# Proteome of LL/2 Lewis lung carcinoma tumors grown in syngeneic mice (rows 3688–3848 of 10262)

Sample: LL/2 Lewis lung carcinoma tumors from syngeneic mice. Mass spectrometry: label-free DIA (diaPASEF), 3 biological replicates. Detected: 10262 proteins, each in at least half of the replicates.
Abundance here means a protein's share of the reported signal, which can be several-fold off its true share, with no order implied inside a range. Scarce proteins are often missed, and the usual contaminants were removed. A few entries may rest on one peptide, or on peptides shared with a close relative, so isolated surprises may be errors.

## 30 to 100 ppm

| symbol | name |
| --- | --- |
| Aak1 | AP2-associated protein kinase 1 |
| Adnp | Activity-dependent neuroprotector homeobox protein |
| Atp11b | Phospholipid-transporting ATPase IF |
| Atp7a | Copper-transporting ATPase 1 |
| Cbx5 | Chromobox protein homolog 5 |
| Cdk2ap1/Cdk2ap2 | Cyclin-dependent kinase 2-associated protein 1 |
| Clk4 | Dual specificity protein kinase CLK4 |
| Csf1r | Macrophage colony-stimulating factor 1 receptor |
| Cwf19l1 | CWF19-like protein 1 |
| Cystm1 | Cysteine-rich and transmembrane domain-containing protein 1 |
| Dbr1 | Lariat debranching enzyme |
| Eif2b4 | Translation initiation factor eIF2B subunit delta |
| Eif4e2 | Eukaryotic translation initiation factor 4E type 2 |
| Emc10 | ER membrane protein complex subunit 10 |
| Erbin | Erbin |
| Exoc7 | Exocyst complex component 7 |
| Fam234a | Protein FAM234A |
| Fhip2a | FHF complex subunit HOOK interacting protein 2A |
| Gatb | Glutamyl-tRNA(Gln) amidotransferase subunit B, mitochondrial |
| Htt | Huntingtin |
| Iqgap2 | Ras GTPase-activating-like protein IQGAP2 |
| Itih2 | Inter-alpha-trypsin inhibitor heavy chain H2 |
| Med12l | Mediator of RNA polymerase II transcription subunit 12-like protein |
| Mfge8 | Lactadherin |
| Mfn2 | Mitofusin-2 |
| Mitd1 | MIT domain-containing protein 1 |
| Mtnd5 | NADH-ubiquinone oxidoreductase chain 5 |
| Ncf4 | Neutrophil cytosol factor 4 |
| Nek9 | Serine/threonine-protein kinase Nek9 |
| Nme3 | Nucleoside diphosphate kinase 3 |
| Nubp2 | Cytosolic Fe-S cluster assembly factor NUBP2 |
| P01680 | Ig kappa chain V-IV region S107B |
| Pcid2 | PCI domain-containing protein 2 |
| Pde6d | Retinal rod rhodopsin-sensitive cGMP 3',5'-cyclic phosphodiesterase subunit delta |
| Pdzd8 | PDZ domain-containing protein 8 |
| Pip4k2a | Phosphatidylinositol 5-phosphate 4-kinase type-2 alpha |
| Plpp1 | Phospholipid phosphatase 1 |
| Ppil4 | Peptidyl-prolyl cis-trans isomerase-like 4 |
| Prtn3 | Myeloblastin |
| Rbm12b2 | RNA-binding protein 12B-B |
| Rbm15b | Putative RNA-binding protein 15B |
| Rfc5 | Replication factor C subunit 5 |
| Rnf121 | E3 ubiquitin ligase Rnf121 |
| Rpap3 | RNA polymerase II-associated protein 3 |
| Sbf1 | Myotubularin-related protein 5 |
| Slc35e1 | Solute carrier family 35 member E1 |
| Srd5a3 | Polyprenal reductase |
| Swi5 | DNA repair protein SWI5 homolog |
| Tbc1d5 | TBC1 domain family member 5 |
| Trappc5 | Trafficking protein particle complex subunit 5 |
| Uba3 | NEDD8-activating enzyme E1 catalytic subunit |
| Ube2o | (E3-independent) E2 ubiquitin-conjugating enzyme UBE2O |
| Urb1 | Nucleolar pre-ribosomal-associated protein 1 |

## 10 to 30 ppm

| symbol | protein name |
| --- | --- |
| Abraxas1 | BRCA1-A complex subunit Abraxas 1 |
| Actg2 | Actin, gamma-enteric smooth muscle |
| Acyp1 | Acylphosphatase-1 |
| Adgre5 | Adhesion G protein-coupled receptor E5 |
| Akap8l | A-kinase anchor protein 8-like |
| Akt1 | RAC-alpha serine/threonine-protein kinase |
| Ap1s2 | AP-1 complex subunit sigma-2 |
| Atp6v0a2 | V-type proton ATPase 116 kDa subunit a 2 |
| B3gat3 | Galactosylgalactosylxylosylprotein 3-beta-glucuronosyltransferase 3 |
| Baz2a | Bromodomain adjacent to zinc finger domain protein 2A |
| Bcat1 | Branched-chain-amino-acid aminotransferase, cytosolic |
| Brd2 | Bromodomain-containing protein 2 |
| C1qa | Complement C1q subcomponent subunit A |
| Camk2g | Calcium/calmodulin-dependent protein kinase type II subunit gamma |
| Cars2 | Probable cysteine--tRNA ligase, mitochondrial |
| Cast | Calpastatin |
| Cavin2 | Caveolae-associated protein 2 |
| Ccr1 | C-C chemokine receptor type 1 |
| Cdkn2aip | CDKN2A-interacting protein |
| CEFIP | Cardiac-enriched FHL2-interacting protein |
| Chid1 | Chitinase domain-containing protein 1 |
| Clasp2 | CLIP-associating protein 2 |
| Commd5 | COMM domain-containing protein 5 |
| Ctc1 | CST complex subunit CTC1 |
| Ctr9 | RNA polymerase-associated protein CTR9 homolog |
| Cwc27 | Spliceosome-associated protein CWC27 homolog |
| Cyp4f14 | Leukotriene-B4 omega-hydroxylase 3 |
| Dctn3 | Dynactin subunit 3 |
| Ddah1 | N(G),N(G)-dimethylarginine dimethylaminohydrolase 1 |
| Dhx57 | Putative ATP-dependent RNA helicase DHX57 |
| Dnmt3a | DNA (cytosine-5)-methyltransferase 3A |
| Dock1 | Dedicator of cytokinesis protein 1 |
| Egfr | Epidermal growth factor receptor |
| Elane | Neutrophil elastase |
| Epha7 | Ephrin type-A receptor 7 |
| Eri1 | 3'-5' exoribonuclease 1 |
| Erlec1 | Endoplasmic reticulum lectin 1 |
| Exoc3 | Exocyst complex component 3 |
| Fam114a2 | Protein FAM114A2 |
| Gale | UDP-glucose 4-epimerase |
| Gnl2 | Nucleolar GTP-binding protein 2 |
| Gnpnat1 | Glucosamine 6-phosphate N-acetyltransferase |
| Heatr6 | HEAT repeat-containing protein 6 |
| Hltf | Helicase-like transcription factor |
| Ifi211 | Interferon-activable protein 211 |
| Ifitm3 | Interferon-induced transmembrane protein 3 |
| Ints3 | Integrator complex subunit 3 |
| Lancl2 | LanC-like protein 2 |
| Lipa | Lysosomal acid lipase/cholesteryl ester hydrolase |
| Ltn1 | E3 ubiquitin-protein ligase listerin |
| Lyrm4 | LYR motif-containing protein 4 |
| Marchf5 | E3 ubiquitin-protein ligase MARCHF5 |
| Morc3 | MORC family CW-type zinc finger protein 3 |
| Morf4l2 | Mortality factor 4-like protein 2 |
| Mrpl32 | Large ribosomal subunit protein bL32m |
| Mrps26 | Small ribosomal subunit protein mS26 |
| Mrps33 | Small ribosomal subunit protein mS33 |
| Mtatp6 | ATP synthase F(0) complex subunit a |
| Mtpap | Poly(A) RNA polymerase, mitochondrial |
| Myo5b | Unconventional myosin-Vb |
| Naa35 | N-alpha-acetyltransferase 35, NatC auxiliary subunit |
| Nab2 | NGFI-A-binding protein 2 |
| Nfkb1 | Nuclear factor NF-kappa-B p105 subunit |
| Nhlrc2 | NHL repeat-containing protein 2 |
| Nol7 | U3 small nucleolar RNA-associated protein NOL7 |
| Nol9 | Polynucleotide 5'-hydroxyl-kinase NOL9 |
| Nxn | Nucleoredoxin |
| Phf6 | PHD finger protein 6 |
| Plscr3 | Phospholipid scramblase 3 |
| Polr2l | DNA-directed RNA polymerases I, II, and III subunit RPABC5 |
| Pop4 | Ribonuclease P protein subunit p29 |
| Ppcs | Phosphopantothenate--cysteine ligase |
| Prrc2a | Protein PRRC2A |
| Psmf1 | Proteasome inhibitor PI31 subunit |
| Pxn | Paxillin |
| Qrsl1 | Glutamyl-tRNA(Gln) amidotransferase subunit A, mitochondrial |
| Rab11fip5 | Rab11 family-interacting protein 5 |
| Rabac1 | Prenylated Rab acceptor protein 1 |
| Rabep2 | Rab GTPase-binding effector protein 2 |
| Rabggta | Geranylgeranyl transferase type-2 subunit alpha |
| Rbm4 | RNA-binding protein 4 |
| Rbpms | RNA-binding protein with multiple splicing |
| Reep1 | Receptor expression-enhancing protein 1 |
| Reps1 | RalBP1-associated Eps domain-containing protein 1 |
| Retreg3 | Reticulophagy regulator 3 |
| Rexo4 | RNA exonuclease 4 |
| Rrp8 | Ribosomal RNA-processing protein 8 |
| Rwdd1 | RWD domain-containing protein 1 |
| Saraf | Store-operated calcium entry-associated regulatory factor |
| Serhl | Serine hydrolase-like protein |
| Slc30a5 | Proton-coupled zinc antiporter SLC30A5 |
| Slc39a7 | Zinc transporter SLC39A7 |
| Snx4 | Sorting nexin-4 |
| Stat2 | Signal transducer and activator of transcription 2 |
| Tbc1d17 | TBC1 domain family member 17 |
| Tbk1 | Serine/threonine-protein kinase TBK1 |
| Thrb | Thyroid hormone receptor beta |
| Thumpd3 | tRNA (guanine(6)-N(2))-methyltransferase THUMP3 |
| Tmod1 | Tropomodulin-1 |
| Tp53 | Cellular tumor antigen p53 |
| Tubgcp2 | Gamma-tubulin complex component 2 |
| Ube2f | NEDD8-conjugating enzyme UBE2F |
| Unc45a | Protein unc-45 homolog A |
| Utp11 | Probable U3 small nucleolar RNA-associated protein 11 |
| Vps39 | Vam6/Vps39-like protein |
| Vps4a | Vacuolar protein sorting-associated protein 4A |
| Wdr11 | WD repeat-containing protein 11 |
| Wtap | Pre-mRNA-splicing regulator WTAP |